# Everolimus versus DMSO in human CT5-3hTERT cancer-associated fibroblast spheroids

CT5-3hTERT is an hTERT-immortalized cancer-associated fibroblast line, grown here as spheroids. The spheroids were treated with everolimus or with the DMSO vehicle. Everolimus is a rapamycin analogue that binds FKBP12 and inhibits mTOR complex 1, a central regulator of cell growth, protein synthesis and proliferation.

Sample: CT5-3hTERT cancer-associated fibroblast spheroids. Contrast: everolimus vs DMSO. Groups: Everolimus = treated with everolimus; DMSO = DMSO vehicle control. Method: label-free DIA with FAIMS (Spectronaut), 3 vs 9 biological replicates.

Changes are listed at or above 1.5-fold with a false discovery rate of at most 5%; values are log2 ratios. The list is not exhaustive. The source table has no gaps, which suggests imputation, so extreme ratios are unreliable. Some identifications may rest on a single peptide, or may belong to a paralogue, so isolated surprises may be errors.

Of 7569 proteins compared, 25 were higher and 89 lower in “Everolimus” than in “DMSO”.

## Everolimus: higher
gene	protein_id	protein_name	log2_fold_change	replicates_agreeing
JMJD7	P0C870	Bifunctional peptidase and (3S)-lysyl hydroxylase JMJD7	+4.1	3/3
ANKRD27	Q96NW4	Ankyrin repeat domain-containing protein 27	+2.1	3/3
LIF	P15018	Leukemia inhibitory factor	+1.8	3/3
NR4A3	Q92570	Nuclear receptor subfamily 4 group A member 3	+1.7	3/3
CYB561A3	Q8NBI2	Lysosomal membrane ascorbate-dependent ferrireductase CYB561A3	+1.6	3/3
SESN2	P58004	Sestrin-2	+1.6	3/3
COX11	Q9Y6N1	Cytochrome c oxidase assembly protein COX11, mitochondrial	+1.4	3/3
BDNF	P23560	Neurotrophic factor BDNF precursor form	+1.2	3/3
ZFAND5	O76080	AN1-type zinc finger protein 5	+1.2	3/3
SDC4	P31431	Syndecan-4	+1.1	3/3
H3-7	Q5TEC6	Histone H3-7	+1.0	3/3
RAB3A	P20336	Ras-related protein Rab-3A	+0.9	3/3
NUP42	O15504	Nucleoporin NUP42	+0.9	3/3
JUNB	P17275	Transcription factor JunB	+0.9	3/3
SERPINE2	P07093	Glia-derived nexin	+0.8	3/3
FUNDC2	Q9BWH2	FUN14 domain-containing protein 2	+0.8	3/3
TNFAIP3	P21580	Tumor necrosis factor alpha-induced protein 3	+0.8	3/3
CENPB	P07199	Major centromere autoantigen B	+0.7	3/3
NOL4/NOL4L	O94818	Nucleolar protein 4	+0.7	3/3
MAFF	Q9ULX9	Transcription factor MafF	+0.7	3/3
ATP5MK	Q96IX5	ATP synthase F(0) complex subunit k, mitochondrial	+0.7	3/3
SLC14A1	Q13336	Urea transporter 1	+0.7	3/3
PAQR5	Q9NXK6	Membrane progestin receptor gamma	+0.6	3/3
CCDC71L	Q8N9Z2	Coiled-coil domain-containing protein 71L	+0.6	3/3
P2RX4	Q99571	P2X purinoceptor 4	+0.6	3/3

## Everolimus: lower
gene_name	accession	protein_name	log2_fold_change	replicates_agreeing
RRM2	P31350	Ribonucleoside-diphosphate reductase subunit M2	-2.8	3/3
TOP2A	P11388	DNA topoisomerase 2-alpha	-2.5	3/3
PTX3	P26022	Pentraxin-related protein PTX3	-2.3	3/3
REEP2	Q9BRK0	Receptor expression-enhancing protein 2	-2.2	3/3
CDK1	P06493	Cyclin-dependent kinase 1	-2.1	3/3
ZNF608	Q9ULD9	Zinc finger protein 608	-2.0	3/3
UHRF1	Q96T88	E3 ubiquitin-protein ligase UHRF1	-2.0	3/3
NCAPD2	Q15021	Condensin complex subunit 1	-1.9	3/3
KIF23	Q02241	Kinesin-like protein KIF23	-1.8	3/3
SMC4	Q9NTJ3	Structural maintenance of chromosomes protein 4	-1.7	3/3
PSAT1	Q9Y617	Phosphoserine aminotransferase	-1.7	3/3
MCM2	P49736	DNA replication licensing factor MCM2	-1.6	3/3
MCM7	P33993	DNA replication licensing factor MCM7	-1.6	3/3
ASNS	P08243	Asparagine synthetase [glutamine-hydrolyzing]	-1.6	3/3
TAGLN	Q01995	Transgelin	-1.5	3/3
NCAPG	Q9BPX3	Condensin complex subunit 3	-1.5	3/3
MCM5	P33992	DNA replication licensing factor MCM5	-1.4	3/3
TRIM16	O95361	Tripartite motif-containing protein 16	-1.3	3/3
MKI67	P46013	Proliferation marker protein Ki-67	-1.3	3/3
OSBPL3	Q9H4L5	Oxysterol-binding protein-related protein 3	-1.2	3/3
SMC2	O95347	Structural maintenance of chromosomes protein 2	-1.2	3/3
MCM3	P25205	DNA replication licensing factor MCM3	-1.2	3/3
CFH	P08603	Complement factor H	-1.2	3/3
ANKRD13A	Q8IZ07	Ankyrin repeat domain-containing protein 13A	-1.2	3/3
HMOX1	P09601	Heme oxygenase 1	-1.2	3/3
RPL22L1	Q6P5R6	Ribosomal protein eL22-like	-1.1	3/3
ARHGAP18	Q8N392	Rho GTPase-activating protein 18	-1.1	3/3
NFASC	O94856	Neurofascin	-1.1	3/3
MCM4	P33991	DNA replication licensing factor MCM4	-1.1	3/3
MCM6	Q14566	DNA replication licensing factor MCM6	-1.1	3/3
ARHGAP29	Q52LW3	Rho GTPase-activating protein 29	-1.0	3/3
NXN	Q6DKJ4	Nucleoredoxin	-1.0	3/3
COL1A1	P02452	Collagen alpha-1(I) chain	-1.0	3/3
RHOBTB3	O94955	Rho-related BTB domain-containing protein 3	-1.0	3/3
KNTC1	P50748	Kinetochore-associated protein 1	-1.0	3/3
DPH6	Q7L8W6	Diphthine--ammonia ligase	-1.0	3/3
APOBEC3D	Q96AK3	DNA dC->dU-editing enzyme APOBEC-3D	-1.0	3/3
PARP9	Q8IXQ6	Protein mono-ADP-ribosyltransferase PARP9	-1.0	3/3
DOCK10	Q96BY6	Dedicator of cytokinesis protein 10	-0.9	3/3
RALGPS2	Q86X27	Ras-specific guanine nucleotide-releasing factor RalGPS2	-0.9	3/3
MPP1	Q00013	55 kDa erythrocyte membrane protein	-0.9	3/3
CNN3	Q15417	Calponin-3	-0.9	3/3
PHKG2	P15735	Phosphorylase b kinase gamma catalytic chain, liver/testis isoform	-0.9	3/3
COL15A1	P39059	Collagen alpha-1(XV) chain	-0.9	3/3
NEK9	Q8TD19	Serine/threonine-protein kinase Nek9	-0.9	3/3
POLD2	P49005	DNA polymerase delta subunit 2	-0.9	3/3
AHNAK2	Q8IVF2	Protein AHNAK2	-0.8	3/3
SHC4	Q6S5L8	SHC-transforming protein 4	-0.8	3/3
AACS	Q86V21	Acetoacetyl-CoA synthetase	-0.8	3/3
PTK7	Q13308	Inactive tyrosine-protein kinase 7	-0.8	3/3
AKT2	P31751	RAC-beta serine/threonine-protein kinase	-0.8	3/3
MITF	O75030	Microphthalmia-associated transcription factor	-0.8	3/3
RABEPK	Q7Z6M1	Rab9 effector protein with kelch motifs	-0.8	3/3
DCK	P27707	Deoxycytidine kinase	-0.8	3/3
PARP14	Q460N5	Protein mono-ADP-ribosyltransferase PARP14	-0.8	3/3
PROS1	P07225	Vitamin K-dependent protein S	-0.7	3/3
UAP1	Q16222	UDP-N-acetylhexosamine pyrophosphorylase	-0.7	3/3
PARP10	Q53GL7	Protein mono-ADP-ribosyltransferase PARP10	-0.7	3/3
SMYD3	Q9H7B4	Histone-lysine N-methyltransferase SMYD3	-0.7	3/3
BCL3	P20749	B-cell lymphoma 3 protein	-0.7	3/3
MTOR	P42345	Serine/threonine-protein kinase mTOR	-0.7	3/3
KPNA2	P52292	Importin subunit alpha-1	-0.7	3/3
PHGDH	O43175	D-3-phosphoglycerate dehydrogenase	-0.7	3/3
PLOD2	O00469	Procollagen-lysine,2-oxoglutarate 5-dioxygenase 2	-0.7	3/3
MYLK	Q15746	Myosin light chain kinase, smooth muscle	-0.7	3/3
GCLM	P48507	Glutamate--cysteine ligase regulatory subunit	-0.7	3/3
CDK7	P50613	Cyclin-dependent kinase 7	-0.7	3/3
P4HA2	O15460	Prolyl 4-hydroxylase subunit alpha-2	-0.7	3/3
MSH6	P52701	DNA mismatch repair protein Msh6	-0.7	3/3
IFIT1	P09914	Antiviral innate immune response effector IFIT1	-0.7	3/3
TUBB6	Q9BUF5	Tubulin beta-6 chain	-0.7	3/3
CSPG4	Q6UVK1	Chondroitin sulfate proteoglycan 4	-0.7	3/3
PYGL	P06737	Glycogen phosphorylase, liver form	-0.7	3/3
TCAF1	Q9Y4C2	TRPM8 channel-associated factor 1	-0.7	3/3
LMO7	Q8WWI1	LIM domain only protein 7	-0.7	3/3
MKLN1	Q9UL63	Muskelin	-0.7	3/3
PLOD1	Q02809	Procollagen-lysine,2-oxoglutarate 5-dioxygenase 1	-0.7	3/3
PSPH	P78330	Phosphoserine phosphatase	-0.7	3/3
RICTOR	Q6R327	Rapamycin-insensitive companion of mTOR	-0.7	3/3
STAT3	P40763	Signal transducer and activator of transcription 3	-0.7	3/3
NDRG1	Q92597	Protein NDRG1	-0.6	3/3
PPAT	Q06203	Amidophosphoribosyltransferase	-0.6	3/3
CNTNAP1	P78357	Contactin-associated protein 1	-0.6	3/3
ITGA11	Q9UKX5	Integrin alpha-11	-0.6	3/3
ZC3H7A	Q8IWR0	Zinc finger CCCH domain-containing protein 7A	-0.6	3/3
TUBB	P07437	Tubulin beta chain	-0.6	3/3
CROT	Q9UKG9	Peroxisomal carnitine O-octanoyltransferase	-0.6	3/3
IL6ST	P40189	Interleukin-6 receptor subunit beta	-0.6	3/3
MYO1E	Q12965	Unconventional myosin-Ie	-0.6	3/3

Proteins of DNA replication and mitosis fall (MCM2, MCM3, MCM4, MCM5 and MCM7, TOP2A, CDK1, RRM2, Ki-67, condensin), as do the amino-acid synthesis enzymes PSAT1 and ASNS, in line with reduced mTORC1-driven growth. Immediate-early and inflammatory regulators (LIF, NR4A3, JUNB, MAFF, TNFAIP3) and the stress-induced SESN2 rise. Much of the fall in proliferation proteins is shared with other growth-inhibiting drugs, so it is not specific to mTOR.